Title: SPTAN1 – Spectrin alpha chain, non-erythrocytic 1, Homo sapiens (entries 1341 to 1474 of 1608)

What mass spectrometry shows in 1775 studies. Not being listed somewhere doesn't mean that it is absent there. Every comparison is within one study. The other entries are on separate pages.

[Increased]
• day 3 vs day 0 of neuronal induction, 3D culture [human ReNcell neural stem cells differentiated into neurons]: 1.5-fold (n=2)
• differentiation for 10 days vs undifferentiated, wild type [human SH-SY5Y neuroblastoma cells]: 1.8-fold (n=3)
• MZ1-resistant vs parental [human SUM159 breast cancer cells]: 1.6-fold (n=4)
• postoperative leakage vs no leakage, day 3 after surgery [postoperative abdominal drain fluid from patients after pancreatic surgery]: 1.7-fold (n=14)
• oxaliplatin vs untreated, both with scramble siRNA [human SW620 colorectal cancer cells]: 1.8-fold (n=3)
• oxaliplatin vs untreated, both with OGT knockdown [human SW620 colorectal cancer cells]: 1.7-fold (n=3)
• TNF plus cycloheximide (4 h) vs before treatment [culture supernatant of human THP-1 cells]: 4.1-fold (n=4)
• TNF plus cycloheximide (24 h) vs before treatment [culture supernatant of human THP-1 cells]: 3.3-fold (n=4)
• U266 EVs vs MM.1s EVs [extracellular vesicles from human U266 multiple myeloma cells vs extracellular vesicles from human MM.1s multiple myeloma cells]: 2.2-fold (n=3)
• TNF plus Smac mimetic plus IDN-6556 (7 h) vs untreated [culture supernatant of human U937 cells]: 2.1-fold (n=4)
• laminar shear stress vs static [human umbilical vein endothelial cells (HUVEC) cultured under flow or static conditions]: 1.9-fold (n=4)
• laminar vs oscillatory shear stress [human umbilical vein endothelial cells (HUVEC) cultured under flow or static conditions]: 1.5-fold (n=4)

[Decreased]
• 22Rv1 prostate cancer cells vs benign RWPE-1 cells, both in MEM [human 22Rv1 prostate cancer cells vs human RWPE-1 benign prostate epithelial cells]: 3.7-fold (n=3)
• thalidomide-degrader-resistant vs parental [human A1847 ovarian cancer cells]: 1.6-fold (n=4)
• actinomycin D + nutlin-3a vs untreated [human A549 lung carcinoma cells (lysate)]: 3.2-fold (n=3)
• adrenocortical tumour vs normal adrenal tissue [adrenal gland tissue from children]: 1.6-fold (n=32)
• EBV infection (2 days) vs uninfected [primary B cells isolated from human peripheral blood and cultured]: 2.3-fold (n=3)
• EBV infection (4 days) vs uninfected [primary B cells isolated from human peripheral blood and cultured]: 1.9-fold (n=3)
• EBV infection (7 days) vs uninfected [primary B cells isolated from human peripheral blood and cultured]: 1.7-fold (n=3)
• EBV infection (14 days) vs uninfected [primary B cells isolated from human peripheral blood and cultured]: 1.5-fold (n=3)
• EBV infection (28 days) vs uninfected [primary B cells isolated from human peripheral blood and cultured]: 1.6-fold (n=3)
• triple-negative breast tumor vs matched adjacent non-tumor tissue [surgically resected breast tissue from patients with triple-negative breast cancer]: 3.3-fold (n=9)
• KIF3A knockdown vs control siRNA [human BT-12 atypical teratoid/rhabdoid tumor cells]: 1.7-fold (n=4)
• BT-549 triple-negative breast cancer cells vs non-tumorigenic MCF-10A cells [human BT-549 breast cancer cells vs human MCF-10A breast epithelial cells]: 2.8-fold (n=9)
• oral squamous cell carcinoma vs normal-looking adjacent mucosa [buccal mucosa tissue of human patients]: 3.3-fold (n=4)
• ERRα shRNA knockdown vs control shRNA [human Caki-1 clear cell renal carcinoma cells]: 1.8-fold (n=3)
• 48 h after BCR stimulation vs before stimulation [primary chronic lymphocytic leukemia B cells from peripheral blood of patients, cultured ex vivo]: 9.9-fold (n=6)
• 96 h after BCR stimulation vs before stimulation [primary chronic lymphocytic leukemia B cells from peripheral blood of patients, cultured ex vivo]: 15-fold (n=6)
• colon tumour vs non-tumour mucosa [extracellular vesicles isolated from the interstitium of human colon tissue]: 4.2-fold (n=10)
• toxic epidermal necrolysis vs healthy skin [pan-cytokeratin-positive keratinocytes laser-microdissected from FFPE skin biopsies of people]: 1.8-fold (n=5)
• cysteine-free medium vs complete medium (24 h) [human HEK293T cells]: 1.6-fold (n=4)
• LYSET knockout vs wild type [lysosomes purified from human HEK293T cells]: 2.4-fold (n=3)
• 14 days on 2D polystyrene vs day 0 [CD34-positive hematopoietic stem cells from mobilized peripheral blood of healthy donors, expanded in vitro]: 1.8-fold (n=4)
• 14 days on 3D PDMS scaffolds vs day 0 [CD34-positive hematopoietic stem cells from mobilized peripheral blood of healthy donors, expanded in vitro]: 1.9-fold (n=4)
• ATRA (10 µM, 72 h) vs no ATRA, wild type [human HL-60 cells]: 3.8-fold (n=2)
• iPSC 201B7 vs parental dermal fibroblasts [human induced pluripotent stem cells 201B7 vs human dermal fibroblasts HDF1388 in culture]: 2.6-fold (n=3)
• lesional vs non-lesional skin of psoriasis patients [laser-microdissected inner epidermis (excluding stratum corneum) of human skin biopsies]: 1.9-fold (n=8)
• lesional psoriasis skin vs healthy control skin [laser-microdissected inner epidermis (excluding stratum corneum) of human skin biopsies]: 2.1-fold (n=8)
• passage 0 vs day 17 of differentiation [human induced pluripotent stem cells differentiated into keratinocytes in culture]: 1.8-fold (n=5)
• IFNγ plus LPS (48 h) vs untreated [macrophages differentiated from human induced pluripotent stem cells]: 1.5-fold (n=3)
• CTL019 CAR-T cells (3 days) vs no CAR-T cells, non-targeting control [human JeKo-1 mantle cell lymphoma cells with CRISPR activation]: 1.5-fold (n=3)
• erdafitinib-resistant vs parental [human JMSU1 bladder cancer cells]: 1.5-fold (n=3)
• chronic BRAF-inhibitor resistant vs parental, both DMSO-treated [human K029A melanoma cells]: 2.1-fold (n=3)
• ATP6V1E1 knockdown vs non-targeting control [lysosomes isolated by Lyso-IP from human K562 CRISPRi cells (total lysosomal extract)]: 3-fold (n=3)
• imatinib-resistant ImR vs parental K562, both drug-free [human K562 chronic myeloid leukemia cells and their imatinib-resistant derivative ImR]: 2.6-fold (n=4)
• severe alcohol-related hepatitis vs healthy liver [RIPA-insoluble protein fraction of human liver tissue]: 2-fold (n=11)
• LNCaP prostate cancer cells vs benign RWPE-1 cells, both in MEM [human LNCaP prostate cancer cells vs human RWPE-1 benign prostate epithelial cells]: 4.6-fold (n=3)
• lung adenocarcinoma vs matched adjacent normal lung [surgically resected lung tissue from lung adenocarcinoma patients]: 1.9-fold (n=22)
• lung tumor vs normal tumor-adjacent tissue [lung tissue of non-small cell lung cancer patients]: 2.7-fold (n=25)
• CL1-5 cell line vs CL1-0 cell line [membrane proteins from human lung adenocarcinoma cell lines]: 2.6-fold (n=3)
• fibrotic uninvolved airways vs non-fibrotic control airways [airway cells laser-microdissected from human lung tissue sections]: 1.6-fold (n=6)
• fibrotic honeycomb airways vs non-fibrotic control airways [airway cells laser-microdissected from human lung tissue sections]: 2-fold (n=6)
• large cell neuroendocrine carcinoma vs adenocarcinoma [early-stage non-small cell lung cancer tumours]: 1.6-fold (n=10)
• M1 macrophages vs monocytes [monocyte-derived myeloid cells from healthy human blood donors vs monocytes from healthy human blood donors]: 2-fold (n=3)
• M2 macrophages vs monocytes [monocyte-derived myeloid cells from healthy human blood donors vs monocytes from healthy human blood donors]: 2.1-fold (n=3)
• stimulation (anti-CD3/CD28, IL-12, IL-18, 18 h) vs IL-2 only [IL-2 expanded human MAIT cells isolated from blood and cultured]: 1.6-fold (n=4)
• tamoxifen-resistant (TAMR) vs parental, both serum-starved and unstimulated [human MCF7 breast cancer cells]: 2-fold (n=3)
• tamoxifen-resistant (TAMR) cells with 4-hydroxytamoxifen vs parental cells in normal medium [human MCF7 breast cancer cells]: 1.7-fold (n=3)
• formalin-fixed paraffin-embedded vs fresh frozen preservation [WHO grade I meningioma tumour tissue from patients]: 3.6-fold (n=8)
• day 120 vs day 40 in hSYN1::dTomato+ neurons [hSYN1::dTomato-positive cells FACS-sorted from telencephalic organoids grown from human H9 dual reporter stem cells]: 1.5-fold (n=3)
• P3H1 siRNA vs control siRNA [human PANC-1 pancreatic cancer cells]: 1.8-fold (n=3)
• late-stage vs early-stage model [bioprinted 3D vascularized placenta barrier tissue models made from primary human trophoblasts and stroma cells]: 1.5-fold (n=3)
• 1 month after non-surgical periodontal treatment vs before treatment [saliva of adults with stage III grade C periodontitis]: 1.7-fold (n=10)
• 6 months after non-surgical periodontal treatment vs before treatment [saliva of adults with stage III grade C periodontitis]: 1.8-fold (n=10)
• psoriatic lesional skin vs healthy skin [skin biopsies of human volunteers and psoriasis patients]: 2.1-fold (n=5)
• lesional vs normally looking skin of psoriasis patients [skin biopsies of human volunteers and psoriasis patients]: 1.8-fold (n=5)
• 7 days after wounding vs 1 day after wounding [full-thickness skin biopsies from leg wounds of healthy older adults]: 1.5-fold (n=14)
• leiomyosarcoma vs undifferentiated pleomorphic sarcoma [formalin-fixed paraffin-embedded soft tissue sarcoma tumours from patients]: 2.1-fold (n=10)
• chronic vs acute stimulation at day 6 [in vitro stimulated primary human T cells]: 1.9-fold (n=3)
• chronic vs acute stimulation at day 8 [in vitro stimulated primary human T cells]: 2.6-fold (n=3)
• M1 polarisation (IFN-γ and LPS) vs unpolarised M0 [serum-free conditioned medium from PMA-differentiated human THP-1 macrophages]: 2.7-fold (n=3)
• DON plus prostratin vs untreated [human U1 promonocytic cells latently infected with HIV-1]: 1.5-fold (n=3)
• DON plus prostratin vs untreated [human U937 promonocytic cells]: 1.4-fold (n=3)
• TBXT-inhibiting DARPin D4 vs control DARPin E3_5, both with non-targeting sgRNA [human UM-Chor1 chordoma cells expressing Cas9]: 1.5-fold (n=3)
• fibroid vs myometrium [uterine fibroid tissue from women undergoing surgery vs uterine myometrium tissue from women undergoing surgery for uterine fibroids]: 1.4-fold (n=39)

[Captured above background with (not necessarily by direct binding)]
• CAR-BirA BioID vs control construct [streptavidin pull-downs from human 16HBE bronchial epithelial cells]: 440-fold (n=4)
• IL-12alpha co-IP vs empty vector, both UV-irradiated [co-immunoprecipitates from transfected human cells]: 4.4-fold (n=3)
• IL-23alpha co-IP vs empty vector, both UV-irradiated [co-immunoprecipitates from transfected human cells]: 4-fold (n=3)
• APEX-KCNK3 pull-down vs YFP or empty-vector control [streptavidin pull-downs of biotinylated proteins from human cells expressing APEX constructs]: 12-fold (n=3)
• Sid bait pull-down vs resin without bait, untreated cells [Sid-bait resin pull-downs from human cultured cells]: 5.4-fold (n=3)
• Sid bait pull-down vs resin without bait, monensin-treated cells [Sid-bait resin pull-downs from human cultured cells]: 9.2-fold (n=3)
• 45S rRNA FISH+ labeling vs control [streptavidin pull-downs of biotinylated proteins from fixed human cultured cells]: 7.9-fold (n=3)
• PHB2-BirA*-Flag pull-down vs BirA*-Flag alone [streptavidin pull-downs from human cultured cells expressing BirA*-Flag fusions]: 4-fold (n=3)
• IQGAP3 promoter region 1 DNA pull-down vs control pull-down [biotinylated DNA pull-downs from nuclear extracts of human glioblastoma stem cells]: 16-fold (n=2)
• IQGAP3 promoter region 2 DNA pull-down vs control pull-down [biotinylated DNA pull-downs from nuclear extracts of human glioblastoma stem cells]: 16-fold (n=2)
• TurboID-PARP7 pull-down vs parental cells without TurboID [streptavidin pull-downs of biotinylated proteins from human HAP1 cells]: 7.3-fold (n=3)
• RPN11-tag pull-down vs untagged wild-type control, both crosslinked [streptavidin pull-downs from human HCT116 cells]: 4.3-fold (n=2)
• AXL-BirA-HA pull-down vs BirA-HA alone, both not stimulated [BioID streptavidin pull-downs from human HEK293 cells]: quantified only in AXL bait (n=3)
• AXL-BirA-HA pull-down vs BirA-HA alone, both stimulated with GAS6 [BioID streptavidin pull-downs from human HEK293 cells]: quantified only in AXL bait GAS6 (n=3)
• RNPS1 C-terminal deletion-TurboID vs NLS-TurboID control [streptavidin pull-downs of biotinylated proteins from human HEK293 Flp-In T-REx cells expressing FLAG-TurboID constructs]: quantified only in RNPS1 DelC (n=4)
• RNPS1 RRM-TurboID vs NLS-TurboID control [streptavidin pull-downs of biotinylated proteins from human HEK293 Flp-In T-REx cells expressing FLAG-TurboID constructs]: quantified only in RNPS1 RRM (n=4)
• APEX2-CFTR WT pull-down vs non-transfected cells [streptavidin pull-downs of biotinylated proteins from human HEK293 cells]: 83-fold (n=3)
• TurboID-CFTR WT pull-down vs non-transfected cells [streptavidin pull-downs of biotinylated proteins from human HEK293 cells]: 180-fold (n=4)
• APEX-ABCC4 vs knockout cells without APEX construct, DMSO-treated [streptavidin pull-downs of APEX-ABCC4 proximity labeling in ABCC4-knockout HEK293 cells]: quantified only in ABCC4 DMSO (n=2)
• alkyne probe ABP865 pull-down vs DMSO [streptavidin pull-downs of probe-labelled HEK293 cell lysate]: 2.2-fold (n=3)
• LYN-miniTurbo pull-down vs GFP-miniTurbo, both DMSO [streptavidin pull-downs of miniTurbo proximity labelling in human Flp-In T-REx 293 cells]: 9.1-fold (n=3)
• MAGOH-Δ37 pull-down vs anti-FLAG control [anti-FLAG pull-downs from human HEK-293 cells]: 2.2-fold (n=3)
• HA-CCDC127 pull-down vs mock, both in FAM136A knockout cells [anti-HA immunoprecipitates from human HEK293 Flp-In T-REx FAM136A knockout cells grown on glucose]: 2.2-fold (n=4)
• BmTyr with Cu labeling vs untransfected [human HEK293T cells, nucleus proximity-labeling samples]: quantified only in BmTyr Cu (n=3)
• APEX2-SEC12 vs APEX2 alone, in parental cells [human 293T cells expressing APEX2 alone or APEX2-tagged ER exit site components]: 13-fold (n=4)
• APEX2-SEC13 vs APEX2 alone, in parental cells [human 293T cells expressing APEX2 alone or APEX2-tagged ER exit site components]: 31-fold (n=4)
• APEX2-SEC23B vs APEX2 alone, in parental cells [human 293T cells expressing APEX2 alone or APEX2-tagged ER exit site components]: 13-fold (n=4)
• APEX2-SEC24A vs APEX2 alone, in parental cells [human 293T cells expressing APEX2 alone or APEX2-tagged ER exit site components]: 16-fold (n=4); this study has 8 more such comparisons
• miniTurbo-CSNK1G1 (30 min biotin) vs miniTurbo-V5 alone (60 min biotin) [streptavidin pull-downs from human HEK293T cells]: 91-fold (n=3)
• miniTurbo-CSNK1G2 (30 min biotin) vs miniTurbo-V5 alone (60 min biotin) [streptavidin pull-downs from human HEK293T cells]: 78-fold (n=3)
• miniTurbo-CSNK1G3 (30 min biotin) vs miniTurbo-V5 alone (60 min biotin) [streptavidin pull-downs from human HEK293T cells]: 71-fold (n=3)
• anti-GFP vs anti-IgG pull-down, cells expressing GFP [immunoprecipitates from human HEK293T cells]: quantified only in anti-GFP, GFP (n=3)
• induced MC089-FLAG pull-down vs empty vector pull-down [anti-FLAG pull-downs from human HEK293T cells]: 3.3-fold (n=4)
• AKAP2 pull-down vs empty vector pull-down [Strep-Tactin pull-downs from human HEK293T cells]: 13-fold (n=3)
• MCP-BEL1-VP16x2 pull-down vs unfused MCP pull-down [anti-FLAG pull-downs from human HEK293T cells expressing dCas9 and a CXCR4-targeting gRNA]: quantified only in BEL1-VP16x2 (n=4)
• MCP-VP16x2-BEL1 pull-down vs unfused MCP pull-down [anti-FLAG pull-downs from human HEK293T cells expressing dCas9 and a CXCR4-targeting gRNA]: quantified only in VP16x2-BEL1 (n=4)
• MCP-E1A-HSF1-MLLx3 pull-down vs unfused MCP pull-down [anti-FLAG pull-downs from human HEK293T cells expressing dCas9 and a CXCR4-targeting gRNA]: quantified only in E1A-HSF1-MLLx3 (n=4)
• MCP-VIRF2-ICP4-11-MLLx3 pull-down vs unfused MCP pull-down [anti-FLAG pull-downs from human HEK293T cells expressing dCas9 and a CXCR4-targeting gRNA]: quantified only in VIRF2-ICP4-MLLx3 (n=4)
• BBS6-GFP pull-down vs GFP alone [anti-GFP pull-downs from human HEK293T cells transfected with GFP constructs]: 2.1-fold (n=4)
• CDK5RAP2 pull-down vs no-antibody control [centrosome-bait immunoprecipitates from iPSC-derived human neurons (day 40)]: quantified only in CDK5RAP2 (n=4)
• Kv1.3-TurboID fusion pull-down vs non-TurboID control pull-down [streptavidin pull-downs of biotinylated proteins from human Jurkat T cells]: 200-fold (n=3)
• AXL-BirA-HA pull-down vs BirA-HA alone, both not stimulated [BioID streptavidin pull-downs from human LN229 glioblastoma cells]: quantified only in AXL bait (n=3)
• TRIM24 pull-down vs IgG [RIME pull-downs from human MCF-7 cells]: 2.5-fold (n=4)
• BirA-KINDLIN3 vs wild type, both with biotin [streptavidin pull-downs from human NB4 promyelocytic leukemia cells differentiated with ATRA for 7 days]: 5.6-fold (n=3)
• FGFR2 PRM peptide pull-down vs scrambled peptide pull-down [biotinylated peptide pull-downs from human OE19 cell lysate]: 5.4-fold (n=3, technical repeats)
• anti-phospho-STAT3 (Y705) pull-down vs IgG control pull-down, scrambled siRNA [pull-downs from human primary CD4+ T cells differentiated in culture into Th17 cells]: 77-fold (n=4)
• surface-biotinylated capture vs control capture, hypoxia [streptavidin pull-downs from human U87MG glioma cells]: 5.6-fold (n=3)
• TurboID-MAFG proximity labeling vs TurboID-NLS control [streptavidin pull-downs of biotinylated proteins from human WM164 melanoma cells expressing TurboID]: 5.3-fold (n=3)

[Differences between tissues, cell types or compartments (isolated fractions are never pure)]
• embryonal carcinoma cells vs foreskin fibroblasts [Homo sapiens]: 1.5-fold lower (n=3)
• late vs early endosomes, infected without amphotericin B [Homo sapiens A549 cells]: 3.6-fold lower (n=3)
• primary adipocytes vs stromal vascular fraction [Homo sapiens]: 1.7-fold higher (n=7)
• anion exchange late peak vs protein extract [guanidine-HCl extracts of thoracic aortic aneurysm tissue from patients]: 2-fold higher (n=4)
• anion exchange early peak vs protein extract [guanidine-HCl extracts of thoracic aortic aneurysm tissue from patients]: 4.4-fold higher (n=3)
• anion exchange late peak vs early peak [guanidine-HCl extracts of thoracic aortic aneurysm tissue from patients]: 1.6-fold lower (n=3)
• milk fat globule membrane fraction vs intact milk fat globules [washed milk fat globules from human breast milk]: 5.4-fold higher (n=12)
• immune-enriched vs tumor-enriched cellular neighborhood [archival FFPE triple-negative breast cancer tissue, laser-microdissected cellular neighborhoods]: 2.2-fold lower (n=4)
• P1 subpopulation vs unfractionated bulk sEVs [Homo sapiens cardiac progenitor cells extracellular vesicles]: 9.8-fold lower (n=4)
• P1 vs P2 subpopulation [small extracellular vesicles from human cardiac progenitor cell cultures, SEC-separated]: 9.5-fold lower (n=4)
• MAIT cells vs non-MAIT CD3+ T cells [FACS-sorted T cell populations from peripheral blood of healthy adult volunteers]: 1.9-fold lower (n=3)